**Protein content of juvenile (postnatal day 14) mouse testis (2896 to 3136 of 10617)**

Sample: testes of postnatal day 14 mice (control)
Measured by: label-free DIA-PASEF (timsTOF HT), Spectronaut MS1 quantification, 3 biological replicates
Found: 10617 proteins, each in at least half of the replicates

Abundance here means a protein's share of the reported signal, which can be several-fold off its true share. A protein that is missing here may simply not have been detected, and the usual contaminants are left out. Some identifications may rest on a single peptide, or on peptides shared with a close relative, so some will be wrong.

gene	abundance (ppm)
Tom1	67
Prpf40b	67
Birc2	67
Kif1b	67
Tsc22d4	67
Slc4a1ap	67
Hspbap1	67
Mtch1	67
Ogdhl	67
Pus3	67
Sart1	67
Arhgef6	67
Dcp1a	67
Ddx3x	67
Acad12	67
Iws1	67
Plxna1	67
Nup160	67
Sacm1l	67
Dctn1	67
Nup43	67
Tmem35a	67
Morf4l1	67
Gng12	67
Pdp1	67
Rbpms	67
Gm18336	67
Pttg1ip	67
Ssr3	67
Gtf2b	67
Mrc1	67
Pycard	67
Ubap2	67
Cisd2	67
Thoc3	67
Art3	67
Ccdc124	67
Ddx42	67
Ddx59	67
Cox6a1	66
Tenm4	66
Arid1b	66
A2m	66
Sptb	66
Cep192	66
Ogn	66
Eipr1	66
Crip1	66
Las1l	66
Grwd1	66
Tgs1	66
Hspa12a	66
Secisbp2l	66
Znf106	66
Yy1	66
Ndufs3	66
Josd1	66
Smarca2	66
Gas7	66
Aifm2	66
Usp32	66
Fhip1b	66
Tnks1bp1	66
Tomm22	66
Aip	66
Cfap418	66
Hmox1	66
Agfg1	66
Dhx8	66
Abl1	66
Ap3s1	66
Sh3bp1	66
Slc7a6	66
Taf7l2	66
Carm1	66
Exosc7	66
Adad2	66
Ptbp3	66
Polr3f	65
Zc3hc1	65
Ndufaf4	65
Mxra7	65
Coq3	65
Uimc1	65
Stk3	65
Mrpl12	65
C4b	65
Ctc1	65
Cyld	65
Eefsec	65
Slc25a12	65
Trak1	65
Wtap	65
Zc3h7b	65
Mtfr2	65
Gm4779	65
Pgam2	65
Kctd3	65
Poldip3	65
Tfip11	65
Gcc2	65
Mgarp	65
Ccdc9	65
Dennd4c	65
Taf8	65
Mcm8	65
Cpe	65
Fkbp8	65
Dab2	65
Cnot9	65
Ythdf3	65
Efr3a	65
Ugt1a7	65
Tjap1	64
Nfia	64
Arhgap29	64
Polr2i	64
Crem	64
Dhx35	64
Pycr3	64
Adam9	64
Ppp3ca	64
Ezr	64
Spcs3	64
Golph3	64
C2cd5	64
Stx12	64
Nlrp4f	64
Ehd2	64
Gabarapl2	64
Crtc1	64
Trir	64
Chmp3	64
Fbxo22	64
F13a1	64
Trub1	64
Apc	64
Osbpl8	64
Lmnb2	64
Trmt10c	64
Abitram	64
Sin3a	64
Trip12	64
Aqr	64
Farp2	64
Wac	64
Fnbp1	64
Gab2	64
Q8C5K5	64
Mphosph10	64
Hspbp1	64
Atad1	64
Hsd17b8	64
Med25	64
Tax1bp1	64
Gosr1	63
Kyat3	63
Atg7	63
Chd4	63
Mael	63
Tiprl	63
Boll	63
Ipo13	63
Slc16a1	63
Apool	63
Alg5	63
Myo18a	63
Ankrd13a	63
Arhgap26	63
Nit1	63
Rnaseh2b	63
Fbn1	63
Setd2	63
Srrm2	63
Cog3	63
Fto	63
Ift25	63
Nbas	63
Cox4i1	63
Grsf1	63
Ppp3r1	63
Ankrd28	63
Lrrc42	63
Pggt1b	63
Tnpo1	63
Cdh23	63
Akr1e2	63
Sil1	63
Mad1l1	63
Pds5b	63
Wrnip1	62
Dmrtb1	62
Ankzf1	62
Cog4	62
Nek1	62
Gde1	62
Phldb1	62
Bckdha	62
Cks1b	62
Tcf4	62
Lama1	62
Gga2	62
Ints6	62
Gnl1	62
Vps28	62
Ankhd1	62
Penk	62
Rhbdf2	62
Pdcl3	62
Dad1	62
Dcakd	62
Ap2a1	62
Pphln1	62
Adad1	62
Gmds	62
Mgst1	62
Rab3gap1	62
Gmpr2	62
Inpp5b	62
Ppil4	62
Nisch	62
Babam2	62
Hsd3b6	62
Tubgcp5	62
Lactb2	62
Pacs2	62
Aasdhppt	62
Taok3	62
Mapkapk2	62
Prpf6	62
Irf3	62
Bles03	62
Tsc22d2	62
Ndufa7	62
Atp5f1e	62
Nrf1	62
Ppp6r1	62
Fhod1	62
Arih1	62
Ap3b1	61
Cog5	61